Title: Homo sapiens DCTN4, Dynactin subunit 4 (entries 1 to 255 of 767)

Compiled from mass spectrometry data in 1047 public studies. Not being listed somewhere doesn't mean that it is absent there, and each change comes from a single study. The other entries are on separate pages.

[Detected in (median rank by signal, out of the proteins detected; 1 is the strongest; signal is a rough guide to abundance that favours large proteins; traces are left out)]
• articular chondrocytes  no. 560 of 7200 (1 study)
• HEK293A cells  no. 710 of 4400 (1 study)
• BeWo b30 cells  no. 700 of 4000 (1 study)
• medulloblastoma tumor  no. 1000 of 8300 (1 study)
• TIG-3 cells  no. 1000 of 6700 (1 study)
• induced neurons  no. 970 of 5900 (5 studies, 630 to 1900)
• LS1034 cells  no. 1100 of 7900 (1 study)
• COR-L24 cells  no. 1200 of 8500 (1 study)
• lentoid bodies  no. 1200 of 8700 (1 study)
• prefrontal cortex  no. 1200 of 8500 (1 study)
• iPSC-derived neural cells  no. 1200 of 8300 (1 study)
• brain organoids (Homo sapiens with Oropouche virus)  no. 1000 of 5200 (1 study)
• dental pulp stem cells  no. 910 of 4400 (1 study)
• LN-229 cells  no. 450 of 1100 (1 study)
• SNU-387 cells  no. 1100 of 6300 (2 studies, 580 to 1600)
• hTERT RPE-1 cells  no. 1200 of 7100 (3 studies, 720 to 1600)
• luminal progenitor cells  no. 1100 of 5800 (1 study)
• synovial membrane  no. 1200 of 7000 (1 study)
• entorhinal cortex  no. 1000 of 4800 (1 study)
• neurons  no. 1100 of 5800 (1 study)
• double-positive cells  no. 1200 of 5800 (1 study)
• pancreatic stellate cells  no. 1000 of 4200 (1 study)
• medulloblastoma  no. 1400 of 7700 (2 studies, 1000 to 1700)
• iPSC-derived neurons  no. 1300 of 6800 (6 studies, 1100 to 2300)
• cortical organoids  no. 1100 of 4900 (4 studies, 750 to 1800)
• iPSC-derived midbrain dopaminergic neurons  no. 1300 of 6800 (2 studies, 1100 to 1500)
• TT cells  no. 1400 of 8100 (1 study)
• iPSC-derived neuronal cells  no. 1400 of 7600 (1 study)
• frontal lobe  no. 890 of 3000 (1 study)
• temporal cortex  no. 1100 of 4800 (2 studies, 1100 to 1200)
• SCC13 cells  no. 1100 of 4400 (1 study)
• A549-hACE2 cells  no. 1400 of 6700 (1 study)
• 1321N1 cells  no. 1800 of 11000 (1 study)
• Flp-In T-REx 293 cells  no. 1500 of 8300 (1 study)
• mesangial cells  no. 1400 of 6800 (1 study)
• cerebral cortex  no. 1300 of 5500 (5 studies, 1200 to 2300)
• A549-hACE2 cells (Homo sapiens with Severe acute respiratory syndrome coronavirus 2)  no. 1400 of 6700 (1 study)
• heart left ventricle  no. 1400 of 6800 (2 studies, 1400 to 1500)
• MCF7 and T47D cells  no. 1500 of 7400 (1 study)
• iPSC-derived dopaminergic neurons  no. 1700 of 8800 (1 study)
• hippocampus  no. 1200 of 4200 (3 studies, 1000 to 1200)
• CA1 region of hippocampus  no. 1300 of 5300 (1 study)
• iPSC-derived astrocytes (Homo sapiens with JC polyomavirus)  no. 1600 of 7600 (1 study)
• white matter  no. 1000 of 3100 (4 studies, 840 to 1200)
• ovarian clear cell carcinoma cells  no. 1400 of 6100 (1 study)
• substantia nigra  no. 1000 of 3200 (4 studies, 600 to 1400)
• iPSC-derived cortical neurons  no. 1300 of 5500 (2 studies, 1100 to 1600)
• skeletal muscle myotubes  no. 1100 of 3400 (2 studies, 860 to 1300)
• dorsolateral prefrontal cortex  no. 980 of 2800 (1 study)
• frontal cortex  no. 1200 of 3900 (4 studies, 800 to 2200)
• MRC-5 cells  no. 1300 of 4700 (2 studies, 1000 to 1500)
• bone marrow stromal stem cells  no. 1100 of 3700 (1 study)
• mammary epithelial and breast cancer cell lines  no. 1200 of 4300 (1 study)
• endothelial cells  no. 1200 of 4300 (1 study)
• microglia  no. 1600 of 7200 (1 study)
• MRC-5 cells (Homo sapiens with Simian adenovirus Y25 with Severe acute respiratory syndrome coronavirus 2)  no. 1500 of 5900 (1 study)
• brainstem  no. 1200 of 4000 (1 study)
• A549 cells (Homo sapiens with Influenza B virus)  no. 1400 of 5300 (1 study)
• thoracic aorta  no. 1600 of 6800 (1 study)
• OE19 cells  no. 1100 of 3200 (1 study)
• cerebral organoids  no. 1500 of 5700 (8 studies, middle half 1300 to 1700)
• right atrial appendage  no. 1200 of 3900 (1 study)
• fibroblasts (Homo sapiens with human cytomegalovirus)  no. 1600 of 6600 (1 study)
• HFFF-TERT fibroblasts  no. 1600 of 6900 (2 studies, 1600 to 1700)
• HFFF-TERT fibroblasts (Homo sapiens with Vaccinia virus)  no. 1700 of 6900 (2 studies, 1600 to 1800)
• kidney tubulointerstitium  no. 1600 of 6800 (1 study)
• THP-1 macrophages (Homo sapiens with Vaccinia virus)  no. 1700 of 7200 (1 study)
• temporal lobe  no. 1200 of 3800 (1 study)
• trophectoderm stem cells  no. 1100 of 3000 (1 study)
• SK-MEL-28 cells  no. 2100 of 11000 (1 study)
• kidney tubular epithelial cells  no. 1900 of 9200 (1 study)
• pancreatic neuroendocrine neoplasm  no. 1700 of 7000 (1 study)
• umbilical vein endothelial cells  no. 1500 of 5600 (4 studies, 680 to 1900)
• LX-2 cells  no. 1700 of 7300 (2 studies, 1500 to 1900)
• A1847 cells  no. 1300 of 4400 (1 study)
• perirhinal cortex  no. 1400 of 4900 (1 study)
• placenta barrier model  no. 1700 of 7000 (1 study)
• midbrain organoids  no. 1300 of 4400 (2 studies, 810 to 1900)
• fibroblasts (Homo sapiens with Murine respirovirus)  no. 1800 of 7300 (1 study)
• renal proximal tubular epithelial cells  no. 1800 of 7500 (1 study)
• epidermis of skin equivalent  no. 1200 of 3700 (1 study)
• SK-N-SH cells (Homo sapiens with Severe acute respiratory syndrome coronavirus 2)  no. 1400 of 4600 (1 study)
• renal proximal tubular epithelial cells (Homo sapiens with BK polyomavirus)  no. 1800 of 7500 (1 study)
• OVCAR-8 cells  no. 1600 of 6000 (3 studies, 1500 to 2000)
• BJ-5ta cells  no. 1700 of 6400 (1 study)
• low-grade serous ovarian carcinoma cell lines  no. 1600 of 5500 (1 study)
• meibomian gland carcinoma cells  no. 1300 of 3800 (1 study)
• 293T cells  no. 1800 of 7600 (1 study)
• fibroblasts  no. 1700 of 6800 (5 studies, 1600 to 3300)
• platelets  no. 1200 of 3300 (6 studies, 360 to 1600)
• neural progenitor cells  no. 1800 of 7300 (3 studies, 1400 to 2400)
• bronchoalveolar lavage fluid  no. 1500 of 4600 (1 study)
• middle temporal gyrus  no. 1200 of 3200 (1 study)
• 293T cells (Homo sapiens with Severe acute respiratory syndrome coronavirus 2)  no. 1900 of 7600 (1 study)
• BT-549 cells  no. 1700 of 5900 (4 studies, 790 to 2500)
• neural stem cells  no. 2000 of 8400 (2 studies, 1600 to 2400)
• hippocampal graft (Homo sapiens with Mus musculus)  no. 1900 of 7600 (1 study)
• HFFF-TERT fibroblasts (Homo sapiens with Human betaherpesvirus 5)  no. 1800 of 7000 (2 studies, 1700 to 1900)
• MD55A3 cells  no. 1900 of 7700 (1 study)
• glioma stem cells  no. 1800 of 7000 (3 studies, 960 to 2000)
• NB1 cells  no. 2000 of 8300 (2 studies, 1300 to 2700)
• blood  no. 1300 of 3400 (1 study)
• Tig120 fibroblasts  no. 1300 of 3500 (1 study)
• dermal fibroblasts  no. 1700 of 5700 (9 studies, middle half 1500 to 1900)
• mesenchymal stem cells  no. 1500 of 4800 (4 studies, 1300 to 2000)
• skin fibroblasts  no. 1400 of 3900 (8 studies, middle half 1000 to 1700)
• iPSC-derived astrocytes  no. 1800 of 6800 (4 studies, 1300 to 2800)
• sensorimotor cortex  no. 1300 of 3200 (1 study)
• T24 cells  no. 2000 of 7700 (2 studies, 1500 to 2400)
• premotor cortex  no. 1400 of 3700 (1 study)
• B cells  no. 1600 of 4900 (2 studies, 830 to 2300)
• KYSE-270 cells  no. 2000 of 8300 (1 study)
• bladder cancer cell lines  no. 1600 of 4900 (1 study)
• RC-K8 cells  no. 2000 of 7800 (1 study)
• urothelial cells  no. 2000 of 7500 (1 study)
• skin organoid epidermis  no. 1900 of 7100 (1 study)
• SH-SY5Y cells  no. 2000 of 7500 (13 studies, middle half 1700 to 2200)
• SK-N-BE(2) cells  no. 1800 of 6600 (2 studies, 1600 to 2100)
• K029A cells  no. 1900 of 6600 (1 study)
• gingival fibroblasts (Homo sapiens with Human alphaherpesvirus 1)  no. 1600 of 5200 (1 study)
• MDA-MB-231-LM2 cells  no. 1700 of 5600 (1 study)
• iPSC-derived midbrain progenitor cells  no. 1900 of 6700 (1 study)
• U-87 MG cells  no. 2000 of 7400 (3 studies, 1700 to 2500)
• osteoblasts  no. 1900 of 7100 (1 study)
• HUVEC  no. 1900 of 6500 (5 studies, 1400 to 2500)
• ARPE-19 cells  no. 1900 of 6600 (2 studies, 1600 to 2200)
• cancer-associated fibroblasts  no. 1900 of 6700 (2 studies, 880 to 2900)
• HepAD38 cells  no. 1500 of 4400 (1 study)
• pleura  no. 1700 of 5500 (1 study)
• skin tumor  no. 1900 of 6500 (1 study)
• blood neutrophils  no. 1500 of 3900 (8 studies, middle half 1200 to 1600)
• high-grade glioma  no. 1600 of 4600 (1 study)
• glioblastoma cells  no. 1900 of 6400 (5 studies, 1100 to 2200)
• A673 cells  no. 1800 of 5900 (2 studies)
• macrophages  no. 1400 of 3600 (2 studies, 1100 to 1800)
• olfactory neuroepithelial cells  no. 1300 of 2900 (1 study)
• iPSC-derived endothelial cells  no. 1900 of 6700 (1 study)
• HCCLM3 cells  no. 1800 of 5800 (1 study)
• urothelial cells (Homo sapiens with BK polyomavirus)  no. 2000 of 7500 (1 study)
• HK-2 cells (Homo sapiens with Severe acute respiratory syndrome coronavirus 2)  no. 1600 of 4300 (1 study)
• blood platelets  no. 1200 of 2600 (4 studies, 1000 to 1500)
• dentate gyrus  no. 1700 of 4900 (1 study)
• brain  no. 1600 of 4500 (4 studies, 1300 to 2900)
• blood outgrowth endothelial cells  no. 2200 of 8300 (1 study)
• HBEC3-KT cells  no. 1600 of 4600 (1 study)
• ERα-CALUX cells  no. 1600 of 4700 (1 study)
• Panc 10.05 cells  no. 1800 of 5500 (1 study)
• dermal lymphatic endothelial cells  no. 1600 of 4600 (1 study)
• tumor  no. 1900 of 6200 (1 study)
• monocyte-derived macrophages  no. 1800 of 5700 (5 studies, 1200 to 2100)
• OMM2.5 cells  no. 1400 of 3400 (1 study)
• cortical plate  no. 1200 of 2600 (1 study)
• femoral artery  no. 1500 of 3600 (1 study)
• tonsil  no. 1700 of 5000 (1 study)
• SaOS-2 cells  no. 1800 of 5400 (2 studies, 1400 to 2200)
• LS180 cells  no. 2600 of 11000 (1 study)
• sperm  no. 1600 of 4000 (7 studies, 1100 to 2600)
• iris  no. 1300 of 2800 (1 study)
• cholangiocytes  no. 2100 of 7500 (1 study)
• synovial fibroblasts  no. 1900 of 6000 (1 study)
• liver endothelial cells  no. 2300 of 8400 (1 study)
• choroid plexus organoids  no. 2000 of 6300 (1 study)
• Huh7 cells (Homo sapiens with Severe acute respiratory syndrome coronavirus 2)  no. 1900 of 5900 (2 studies, 1700 to 2100)
• valve interstitial cells  no. 2200 of 7600 (1 study)
• QBI-293 cells  no. 2100 of 7000 (1 study)
• Jurkat cells  no. 2000 of 6200 (17 studies, middle half 1700 to 2200)
• astrocytes  no. 1600 of 4000 (3 studies, 1300 to 2600)
• olfactory bulb  no. 1400 of 3000 (2 studies, 1300 to 1400)
• GAMG cells  no. 2100 of 7000 (2 studies, 2000 to 2200)
• cardiac fibroblasts  no. 1400 of 3200 (2 studies, 1200 to 1600)
• DKFZ-BT66 cells  no. 1900 of 5700 (1 study)
• breast  no. 2000 of 6600 (2 studies, 1700 to 2400)
• HPAC cells  no. 2000 of 6100 (1 study)
• HUVEC-CS cells  no. 1900 of 5900 (1 study)
• brain microvascular endothelial cells  no. 1800 of 4900 (5 studies, 1500 to 2600)
• cardiac endothelial cells  no. 2300 of 8400 (1 study)
• lung endothelial cells  no. 2300 of 8500 (1 study)
• bone marrow mesenchymal stromal cells  no. 1800 of 4800 (2 studies, 1600 to 1900)
• endothelial colony forming cells  no. 2300 of 8300 (1 study)
• myoblasts  no. 1500 of 3400 (1 study)
• memory T cells  no. 1900 of 5500 (1 study)
• H460 cells  no. 2100 of 6500 (1 study)
• aortic endothelial cells  no. 2000 of 6100 (2 studies, 1600 to 2400)
• internal thoracic artery endothelial cells  no. 1400 of 3000 (1 study)
• occipital cortex  no. 1600 of 3800 (1 study)
• brain endothelial cells  no. 2400 of 8500 (1 study)
• T47D cells  no. 1800 of 5200 (6 studies, 1200 to 2200)
• iPSC-derived macrophages  no. 1700 of 4500 (4 studies, 1500 to 3500)
• temporal artery  no. 1700 of 4200 (1 study)
• adipose tissue mast cells  no. 1400 of 3000 (1 study)
• CD4+ T cells  no. 2200 of 7700 (3 studies, 800 to 4900)
• Panc-1 cells  no. 2000 of 6200 (6 studies, 1400 to 2600)
• MOLT-4 cells  no. 1900 of 5600 (2 studies, 1700 to 2100)
• parietal cortex  no. 1600 of 3700 (1 study)
• bone marrow mesenchymal progenitor cells  no. 1500 of 3500 (1 study)
• kidney endothelial cells  no. 2400 of 8500 (1 study)
• coronary artery endothelial cells  no. 1800 of 4700 (3 studies, 1500 to 2000)
• pancreatic duct-like organoids  no. 1900 of 5200 (2 studies, 1700 to 2000)
• RKO cells  no. 1900 of 5600 (8 studies, middle half 1800 to 2400)
• differentiated neural progenitor cells  no. 2000 of 5900 (1 study)
• EA.hy926 cells  no. 2300 of 7900 (2 studies, 2300 to 2400)
• exocrine pancreas  no. 2000 of 5800 (2 studies, 1800 to 2200)
• CD4+CCR6+ T cells  no. 1800 of 5000 (1 study)
• Ishikawa cells  no. 1900 of 5400 (2 studies, 1500 to 2300)
• HFFF2 cells  no. 2100 of 6700 (1 study)
• right atrium  no. 1900 of 5200 (2 studies, 1900 to 2000)
• TEX cells  no. 2200 of 6800 (1 study)
• left ventricle myocardium  no. 1400 of 2700 (1 study)
• BT-474 cells  no. 2000 of 5800 (4 studies, 1900 to 2600)
• trigeminal ganglion  no. 1300 of 2300 (1 study)
• Flp-In 293 cells  no. 2300 of 7700 (1 study)
• craniopharyngioma  no. 1600 of 3600 (1 study)
• motor cortex  no. 1500 of 3000 (1 study)
• OCI cells  no. 1400 of 2900 (1 study)
• dermal microvascular endothelial cells  no. 2200 of 6700 (2 studies, 1900 to 2400)
• lung tumor  no. 2200 of 6600 (3 studies, 1700 to 2300)
• HCA2 fibroblasts  no. 1200 of 2000 (1 study)
• CD8+ T cells  no. 1400 of 2800 (2 studies, 840 to 2000)
• retinal pigment epithelium  no. 2300 of 7100 (1 study)
• UPMM2 cells  no. 1500 of 3000 (1 study)
• cytotrophoblast progenitor cells  no. 1400 of 2900 (1 study)
• T-ALL cells  no. 2300 of 7500 (1 study)
• paraganglioma  no. 1600 of 3500 (1 study)
• U2OS cells  no. 2000 of 5400 (17 studies, middle half 1500 to 2400)
• adrenal gland  no. 2100 of 6300 (3 studies, 2100 to 2700)
• lung  no. 1900 of 4700 (7 studies, 1700 to 2600)
• ECRF24 cells  no. 1600 of 3300 (1 study)
• pancreatic β-like cell spheroids  no. 1300 of 2400 (1 study)
• cervical squamous cell carcinoma cells  no. 2200 of 6300 (1 study)
• SU.86.86 cells  no. 2400 of 7900 (1 study)
• glioblastoma tumor  no. 1500 of 3100 (1 study)
• iPS cells  no. 2300 of 7100 (2 studies)
• nasal mucosa  no. 1700 of 4000 (1 study)
• heart  no. 1800 of 4200 (3 studies, 1600 to 2200)
• UM-UC-3 cells  no. 1800 of 4100 (2 studies, 1500 to 2000)
• A-498 cells  no. 2000 of 5300 (2 studies, 1900 to 2100)
• mature monocyte-derived dendritic cells (Homo sapiens with human herpesvirus 1)  no. 1700 of 3800 (1 study)
• prostate cancer cells  no. 2100 of 5800 (2 studies, 1000 to 3100)
• A549 cells (Homo sapiens with Severe acute respiratory syndrome coronavirus 2)  no. 1700 of 4100 (4 studies, 1300 to 2000)
• subcutaneous adipose tissue  no. 1700 of 3900 (2 studies, 1400 to 2000)
• trophoblast stem cells  no. 2000 of 5200 (2 studies, 1800 to 2100)
• skin mast cells  no. 1500 of 2900 (1 study)
• kidney tubules  no. 1900 of 5000 (1 study)
• SK-MEL-147 cells  no. 2500 of 8000 (1 study)
• mature monocyte-derived dendritic cells (Homo sapiens with human herpesvirus 2)  no. 1700 of 3800 (1 study)
• Huh7 cells  no. 2400 of 7400 (9 studies, middle half 2100 to 3000)
• HFFF2 cells (Homo sapiens with Human betaherpesvirus 5)  no. 2300 of 6800 (1 study)
• HEK293T cells  no. 2100 of 5600 (39 studies, middle half 1700 to 2400)
• RPE1 cells  no. 1700 of 3800 (4 studies, 1000 to 2300)
• neuroepithelial stem cells  no. 1600 of 3200 (1 study)
• HFF-1 cells  no. 2000 of 5400 (3 studies, 1700 to 2600)
• HCC1937 cells  no. 1800 of 4100 (1 study)
• medulla oblongata  no. 1500 of 2900 (1 study)
• cortical neurons  no. 1300 of 2200 (1 study)
• pancreatic islets  no. 2100 of 5800 (2 studies, 1800 to 2400)